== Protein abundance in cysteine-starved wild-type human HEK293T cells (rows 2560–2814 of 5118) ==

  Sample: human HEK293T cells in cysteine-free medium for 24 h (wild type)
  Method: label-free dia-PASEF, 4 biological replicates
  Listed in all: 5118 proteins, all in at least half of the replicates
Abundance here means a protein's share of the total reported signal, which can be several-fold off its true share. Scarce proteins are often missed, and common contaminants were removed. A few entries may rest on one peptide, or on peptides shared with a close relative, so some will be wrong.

2560. BRCC3, Lys-63-specific deubiquitinase BRCC36; 35 ppm
2561. SHMT1, Serine hydroxymethyltransferase, cytosolic; 35 ppm
2562. POLA2, DNA polymerase alpha subunit B; 35 ppm
2563. RPP25, Ribonuclease P protein subunit p25; 35 ppm
2564. ALKBH5, RNA demethylase ALKBH5; 35 ppm
2565. MMS19, MMS19 nucleotide excision repair protein homolog; 35 ppm
2566. EPN1, Epsin-1; 35 ppm
2567. RFC2, Replication factor C subunit 2; 35 ppm
2568. PCM1, Pericentriolar material 1 protein; 35 ppm
2569. CPSF2, Cleavage and polyadenylation specificity factor subunit 2; 35 ppm
2570. MRPS18B, Small ribosomal subunit protein mS40; 35 ppm
2571. ZNF658, Zinc finger protein 658; 35 ppm
2572. PBK, Lymphokine-activated killer T-cell-originated protein kinase; 35 ppm
2573. NDUFV1, NADH dehydrogenase [ubiquinone] flavoprotein 1, mitochondrial; 35 ppm
2574. MIA2, Melanoma inhibitory activity protein 2; 35 ppm
2575. RUFY1, RUN and FYVE domain-containing protein 1; 35 ppm
2576. RPS27L, Ribosomal protein eS27-like; 35 ppm
2577. NDUFA6, NADH dehydrogenase [ubiquinone] 1 alpha subcomplex subunit 6; 35 ppm, found in 3 of 4
2578. GAB1, GRB2-associated-binding protein 1; 35 ppm
2579. CLASRP, CLK4-associating serine/arginine rich protein; 35 ppm
2580. PDLIM7, PDZ and LIM domain protein 7; 35 ppm
2581. LCOR, Ligand-dependent corepressor; 35 ppm
2582. EIPR1, EARP and GARP complex-interacting protein 1; 35 ppm
2583. INTS12, Integrator complex subunit 12; 35 ppm
2584. ZMPSTE24, CAAX prenyl protease 1 homolog; 35 ppm
2585. SRPRB, Signal recognition particle receptor subunit beta; 35 ppm
2586. NXF1, Nuclear RNA export factor 1; 35 ppm
2587. HAUS7, HAUS augmin-like complex subunit 7; 35 ppm
2588. CHCHD7, Coiled-coil-helix-coiled-coil-helix domain-containing protein 7; 35 ppm
2589. STAG2, Cohesin subunit SA-2; 34 ppm
2590. ACD, Adrenocortical dysplasia protein homolog; 34 ppm
2591. LANCL1, Glutathione S-transferase LANCL1; 34 ppm
2592. HSDL2, Hydroxysteroid dehydrogenase-like protein 2; 34 ppm
2593. TNPO3, Transportin-3; 34 ppm
2594. DAP3, Small ribosomal subunit protein mS29; 34 ppm
2595. GLE1, mRNA export factor GLE1; 34 ppm, found in 3 of 4
2596. POMP, Proteasome maturation protein; 34 ppm
2597. LIG1, DNA ligase 1; 34 ppm
2598. RECQL, ATP-dependent DNA helicase Q1; 34 ppm
2599. CARS1, Cysteine--tRNA ligase, cytoplasmic; 34 ppm
2600. AARS2, Alanine--tRNA ligase, mitochondrial; 34 ppm
2601. NRDC, Nardilysin; 34 ppm
2602. NOPCHAP1, NOP protein chaperone 1; 34 ppm
2603. PPM1B, Protein phosphatase 1B; 34 ppm
2604. RNF20, E3 ubiquitin-protein ligase BRE1A; 34 ppm
2605. CIP2A, Protein CIP2A; 34 ppm
2606. MTFR1L, Mitochondrial fission regulator 1-like; 34 ppm
2607. PDXDC1, Pyridoxal-dependent decarboxylase domain-containing protein 1; 34 ppm
2608. COL6A1, Collagen alpha-1(VI) chain; 34 ppm
2609. ANK2, Ankyrin-2; 34 ppm, found in 3 of 4
2610. HTRA2, Serine protease HTRA2, mitochondrial; 34 ppm
2611. RNF220, E3 ubiquitin-protein ligase RNF220; 34 ppm
2612. PICALM, Phosphatidylinositol-binding clathrin assembly protein; 34 ppm
2613. CDC42EP4, Cdc42 effector protein 4; 34 ppm
2614. GNAI2, Guanine nucleotide-binding protein G(i) subunit alpha-2; 34 ppm
2615. GATD1, Glutamine amidotransferase-like class 1 domain-containing protein 1; 34 ppm
2616. MPHOSPH8, M-phase phosphoprotein 8; 34 ppm
2617. FGFR1OP2, FGFR1 oncogene partner 2; 34 ppm
2618. KRR1, KRR1 small subunit processome component homolog; 34 ppm
2619. NOTCH2, Neurogenic locus notch homolog protein 2; 34 ppm
2620. MT-ATP8, ATP synthase F(0) complex subunit 8; 34 ppm
2621. SPCS1, Signal peptidase complex subunit 1; 34 ppm
2622. DAD1, Dolichyl-diphosphooligosaccharide--protein glycosyltransferase subunit DAD1; 34 ppm
2623. KMT2A, Histone-lysine N-methyltransferase 2A; 34 ppm
2624. SUSD5, Sushi domain-containing protein 5; 34 ppm
2625. RAVER1, Ribonucleoprotein PTB-binding 1; 34 ppm
2626. MCMBP, Mini-chromosome maintenance complex-binding protein; 34 ppm
2627. BLM, RecQ-like DNA helicase BLM; 34 ppm
2628. FHL2, Four and a half LIM domains protein 2; 34 ppm
2629. AATF, Protein AATF; 34 ppm
2630. ATP2A2, Sarcoplasmic/endoplasmic reticulum calcium ATPase 2; 34 ppm
2631. SPECC1, Cytospin-B; 34 ppm
2632. HIBCH, 3-hydroxyisobutyryl-CoA hydrolase, mitochondrial; 34 ppm
2633. NAA38, N-alpha-acetyltransferase 38, NatC auxiliary subunit; 34 ppm
2634. TRIP11, Thyroid receptor-interacting protein 11; 34 ppm
2635. GBF1, Golgi-specific brefeldin A-resistance guanine nucleotide exchange factor 1; 34 ppm
2636. BASP1, Brain acid soluble protein 1; 34 ppm
2637. COPS8, COP9 signalosome complex subunit 8; 34 ppm
2638. ABCF2, ATP-binding cassette sub-family F member 2; 34 ppm
2639. CPSF4, Cleavage and polyadenylation specificity factor subunit 4; 34 ppm
2640. DDRGK1, DDRGK domain-containing protein 1; 34 ppm
2641. POLR1A, DNA-directed RNA polymerase I subunit RPA1; 34 ppm
2642. PCYT1A, Choline-phosphate cytidylyltransferase A; 33 ppm
2643. DNMT1, DNA (cytosine-5)-methyltransferase 1; 33 ppm
2644. GPRIN1, G protein-regulated inducer of neurite outgrowth 1; 33 ppm
2645. NSD2, Histone-lysine N-methyltransferase NSD2; 33 ppm
2646. INO80E, INO80 complex subunit E; 33 ppm
2647. EXOSC2, Exosome complex component RRP4; 33 ppm
2648. NELFA, Negative elongation factor A; 33 ppm
2649. OSTC, Oligosaccharyltransferase complex subunit OSTC; 33 ppm
2650. MRPL1, Large ribosomal subunit protein uL1m; 33 ppm
2651. ARMC6, Armadillo repeat-containing protein 6; 33 ppm
2652. KHDRBS3, KH domain-containing, RNA-binding, signal transduction-associated protein 3; 33 ppm
2653. COPRS, Coordinator of PRMT5 and differentiation stimulator; 33 ppm
2654. VPS37C, Vacuolar protein sorting-associated protein 37C; 33 ppm
2655. ACBD6, Acyl-CoA-binding domain-containing protein 6; 33 ppm
2656. TSG101, Tumor susceptibility gene 101 protein; 33 ppm
2657. POU2F1, POU domain, class 2, transcription factor 1; 33 ppm
2658. NEXN, Nexilin; 33 ppm
2659. RMI2, RecQ-mediated genome instability protein 2; 33 ppm
2660. PCNT, Pericentrin; 33 ppm
2661. LAMTOR2, Ragulator complex protein LAMTOR2; 33 ppm
2662. GPATCH1, G patch domain-containing protein 1; 33 ppm
2663. GOSR1, Golgi SNAP receptor complex member 1; 33 ppm
2664. MNAT1, CDK-activating kinase assembly factor MAT1; 33 ppm
2665. PLAA, Phospholipase A-2-activating protein; 33 ppm
2666. OSGEP, tRNA N6-adenosine threonylcarbamoyltransferase; 33 ppm
2667. PRMT3, Protein arginine N-methyltransferase 3; 33 ppm
2668. FAHD1, Oxaloacetate tautomerase FAHD1, mitochondrial; 33 ppm
2669. HAUS6, HAUS augmin-like complex subunit 6; 33 ppm
2670. IGFBP2, Insulin-like growth factor-binding protein 2; 33 ppm
2671. MCAM, Cell surface glycoprotein MUC18; 33 ppm
2672. MAPT, Microtubule-associated protein tau; 33 ppm
2673. PPP2R2A, Serine/threonine-protein phosphatase 2A 55 kDa regulatory subunit B alpha isoform; 33 ppm
2674. NUDT2, Bis(5'-nucleosyl)-tetraphosphatase [asymmetrical]; 33 ppm
2675. MEPCE, 7SK snRNA methylphosphate capping enzyme; 33 ppm
2676. LYPLAL1, Lysophospholipase-like protein 1; 33 ppm
2677. DRG1, Developmentally-regulated GTP-binding protein 1; 33 ppm
2678. XIAP, E3 ubiquitin-protein ligase XIAP; 33 ppm
2679. ANK3, Ankyrin-3; 33 ppm
2680. HMBS, Porphobilinogen deaminase; 33 ppm
2681. NDRG3, Protein NDRG3; 33 ppm
2682. MLLT10, Protein AF-10; 33 ppm
2683. VPS4A, Vacuolar protein sorting-associated protein 4A; 33 ppm
2684. DDX54, ATP-dependent RNA helicase DDX54; 33 ppm
2685. CUL1, Cullin-1; 33 ppm
2686. GLUL, Glutamine synthetase; 33 ppm
2687. MED9, Mediator of RNA polymerase II transcription subunit 9; 33 ppm
2688. IVD, Isovaleryl-CoA dehydrogenase, mitochondrial; 33 ppm
2689. OPTN, Optineurin; 33 ppm
2690. GNPNAT1, Glucosamine 6-phosphate N-acetyltransferase; 33 ppm
2691. IMMT, MICOS complex subunit MIC60; 33 ppm
2692. FLOT1, Flotillin-1; 33 ppm
2693. MYG1, MYG1 exonuclease; 33 ppm
2694. TAB2, TGF-beta-activated kinase 1 and MAP3K7-binding protein 2; 33 ppm
2695. TSPY9/TSPY2/TSPY3/…, Testis-specific Y-encoded protein 9; 33 ppm
2696. MID1, E3 ubiquitin-protein ligase Midline-1; 32 ppm
2697. VAMP7, Vesicle-associated membrane protein 7; 32 ppm
2698. NSDHL, Sterol-4-alpha-carboxylate 3-dehydrogenase, decarboxylating; 32 ppm
2699. UFD1, Ubiquitin recognition factor in ER-associated degradation protein 1; 32 ppm
2700. RHEB, GTP-binding protein Rheb; 32 ppm
2701. PPP4R3A, Serine/threonine-protein phosphatase 4 regulatory subunit 3A; 32 ppm
2702. SETD2, Histone-lysine N-methyltransferase SETD2; 32 ppm
2703. BCKDK, Branched-chain alpha-ketoacid dehydrogenase kinase; 32 ppm
2704. NUDT1, Oxidized purine nucleoside triphosphate hydrolase; 32 ppm
2705. PTPN11, Tyrosine-protein phosphatase non-receptor type 11; 32 ppm
2706. FAF2, FAS-associated factor 2; 32 ppm
2707. CORO7, Coronin-7; 32 ppm
2708. CPSF1, Cleavage and polyadenylation specificity factor subunit 1; 32 ppm
2709. RRP1, Ribosomal RNA processing protein 1 homolog A; 32 ppm
2710. MRPS2, Small ribosomal subunit protein uS2m; 32 ppm
2711. CPT2, Carnitine O-palmitoyltransferase 2, mitochondrial; 32 ppm
2712. USP24, Ubiquitin carboxyl-terminal hydrolase 24; 32 ppm
2713. GALK1, Galactokinase; 32 ppm
2714. KTI12, Protein KTI12 homolog; 32 ppm, found in 3 of 4
2715. PPIC, Peptidyl-prolyl cis-trans isomerase C; 32 ppm
2716. CEBPZ, CCAAT/enhancer-binding protein zeta; 32 ppm
2717. GTSE1, G2 and S phase-expressed protein 1; 32 ppm
2718. HPCAL1, Hippocalcin-like protein 1; 32 ppm
2719. THUMPD1, THUMP domain-containing protein 1; 32 ppm
2720. PNO1, RNA-binding protein PNO1; 32 ppm
2721. AMPD2, AMP deaminase 2; 32 ppm
2722. POLR2G, DNA-directed RNA polymerase II subunit RPB7; 32 ppm
2723. SNX27, Sorting nexin-27; 32 ppm
2724. NBDY, Negative regulator of P-body association; 32 ppm
2725. MPZL1, Myelin protein zero-like protein 1; 32 ppm
2726. ADD2, Beta-adducin; 32 ppm
2727. YTHDC1, YTH domain-containing protein 1; 32 ppm
2728. DNAAF5, Dynein axonemal assembly factor 5; 32 ppm
2729. ADPRS, ADP-ribosylhydrolase ARH3; 32 ppm
2730. CENPC, Centromere protein C; 32 ppm
2731. PGAM5, Serine/threonine-protein phosphatase PGAM5, mitochondrial; 32 ppm
2732. ODF2, Outer dense fiber protein 2; 32 ppm
2733. ACOT13, Acyl-coenzyme A thioesterase 13; 32 ppm
2734. ZEB1, Zinc finger E-box-binding homeobox 1; 32 ppm
2735. BBX, HMG box transcription factor BBX; 32 ppm
2736. FERMT2, Fermitin family homolog 2; 32 ppm
2737. DDX27, Probable ATP-dependent RNA helicase DDX27; 32 ppm
2738. MOB1B/MOB1A, MOB kinase activator 1B; 32 ppm
2739. MED8, Mediator of RNA polymerase II transcription subunit 8; 31 ppm
2740. ARMT1, Damage-control phosphatase ARMT1; 31 ppm
2741. CSTF3, Cleavage stimulation factor subunit 3; 31 ppm
2742. WASH3P/WASH2P, Putative WAS protein family homolog 3; 31 ppm
2743. THOC5, THO complex subunit 5; 31 ppm
2744. PRKAA2, 5'-AMP-activated protein kinase catalytic subunit alpha-2; 31 ppm
2745. COG4, Conserved oligomeric Golgi complex subunit 4; 31 ppm
2746. C3, Complement C3; 31 ppm
2747. MEIS1, Homeobox protein Meis1; 31 ppm
2748. EHMT1, Histone-lysine N-methyltransferase EHMT1; 31 ppm
2749. SREK1, Splicing regulatory glutamine/lysine-rich protein 1; 31 ppm
2750. NCK1, SH2/SH3 adapter protein NCK1; 31 ppm
2751. GABPA, GA-binding protein alpha chain; 31 ppm
2752. PMM2, Phosphomannomutase 2; 31 ppm
2753. NOC4L, Nucleolar complex protein 4 homolog; 31 ppm
2754. SLC4A2, Anion exchange protein 2; 31 ppm
2755. RAB13, Ras-related protein Rab-13; 31 ppm
2756. RBM38, RNA-binding protein 38; 31 ppm
2757. SORD, Sorbitol dehydrogenase; 31 ppm
2758. ME2, NAD-dependent malic enzyme, mitochondrial; 31 ppm
2759. C1orf198, Uncharacterized protein C1orf198; 31 ppm
2760. KCT2, Keratinocyte-associated transmembrane protein 2; 31 ppm
2761. BZW2, eIF5-mimic protein 1; 31 ppm
2762. PDXK, Pyridoxal kinase; 31 ppm
2763. RFC5, Replication factor C subunit 5; 31 ppm
2764. KIAA1191, Putative monooxygenase p33MONOX; 31 ppm
2765. CRTC2, CREB-regulated transcription coactivator 2; 31 ppm
2766. ARFGEF1, Brefeldin A-inhibited guanine nucleotide-exchange protein 1; 31 ppm
2767. POLDIP2, Polymerase delta-interacting protein 2; 31 ppm
2768. PKP4, Plakophilin-4; 31 ppm
2769. ARL2, ADP-ribosylation factor-like protein 2; 31 ppm
2770. NIF3L1, NIF3-like protein 1; 31 ppm
2771. UMPS, Uridine 5'-monophosphate synthase; 31 ppm
2772. HDDC3, Guanosine-3',5'-bis(diphosphate) 3'-pyrophosphohydrolase MESH1; 31 ppm
2773. DDI1, Protein DDI1 homolog 1; 31 ppm, found in 3 of 4
2774. CDCA3, Cell division cycle-associated protein 3; 31 ppm
2775. GFER, FAD-linked sulfhydryl oxidase ALR; 31 ppm
2776. DPYSL2, Dihydropyrimidinase-related protein 2; 31 ppm
2777. SDCBP, Syntenin-1; 31 ppm
2778. PHF14, PHD finger protein 14; 31 ppm
2779. TRIM25, E3 ubiquitin/ISG15 ligase TRIM25; 31 ppm
2780. GPD1L, Glycerol-3-phosphate dehydrogenase 1-like protein; 31 ppm
2781. ACAA2, 3-ketoacyl-CoA thiolase, mitochondrial; 30 ppm
2782. UBE2G1, Ubiquitin-conjugating enzyme E2 G1; 30 ppm
2783. ZNF644, Zinc finger protein 644; 30 ppm
2784. ELP2, Elongator complex protein 2; 30 ppm
2785. TBL3, Transducin beta-like protein 3; 30 ppm
2786. ATAD3A, ATPase family AAA domain-containing protein 3A; 30 ppm
2787. P4HA2, Prolyl 4-hydroxylase subunit alpha-2; 30 ppm
2788. SMARCA4, SWI/SNF-related matrix-associated actin-dependent regulator of chromatin subfamily A member 4; 30 ppm
2789. PWP2, Periodic tryptophan protein 2 homolog; 30 ppm
2790. VPS25, Vacuolar protein-sorting-associated protein 25; 30 ppm
2791. RCOR1, REST corepressor 1; 30 ppm
2792. SPCS2, Signal peptidase complex subunit 2; 30 ppm
2793. GSTM2, Glutathione S-transferase Mu 2; 30 ppm
2794. GPR107, Protein GPR107; 30 ppm, found in 3 of 4
2795. SEPTIN8, Septin-8; 30 ppm
2796. TYMS, Thymidylate synthase; 30 ppm
2797. ELP1, Elongator complex protein 1; 30 ppm
2798. CAPN1, Calpain-1 catalytic subunit; 30 ppm
2799. MRPS35, Small ribosomal subunit protein mS35; 30 ppm
2800. CNOT1, CCR4-NOT transcription complex subunit 1; 30 ppm
2801. ATF7, Cyclic AMP-dependent transcription factor ATF-7; 30 ppm
2802. TWF2, Twinfilin-2; 30 ppm
2803. ECHDC1, Ethylmalonyl-CoA decarboxylase; 30 ppm
2804. DNAJC12, DnaJ homolog subfamily C member 12; 30 ppm
2805. SVIP, Small VCP/p97-interacting protein; 30 ppm
2806. NPC1, NPC intracellular cholesterol transporter 1; 30 ppm
2807. TNRC6B, Trinucleotide repeat-containing gene 6B protein; 30 ppm
2808. MINPP1, Multiple inositol polyphosphate phosphatase 1; 30 ppm
2809. CLEC3B, Tetranectin; 30 ppm
2810. AHCYL1, S-adenosylhomocysteine hydrolase-like protein 1; 30 ppm
2811. MSI2, RNA-binding protein Musashi homolog 2; 30 ppm
2812. CEP55, Centrosomal protein of 55 kDa; 30 ppm
2813. GOLIM4, Golgi integral membrane protein 4; 30 ppm
2814. PLS1, Plastin-1; 30 ppm